**Macaca mulatta Dihydropyrimidinase like 3 (DPYSL3)**

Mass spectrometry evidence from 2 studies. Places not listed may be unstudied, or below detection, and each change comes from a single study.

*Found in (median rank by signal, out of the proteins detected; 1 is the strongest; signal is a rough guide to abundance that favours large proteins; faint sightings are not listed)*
entorhinal cortex [no. 41 of 1300 (1 study)]
dorsolateral prefrontal cortex [no. 47 of 1100 (1 study)]
primary visual cortex [no. 54 of 1200 (1 study)]
skeletal muscle [no. 920 of 2000 (1 study)]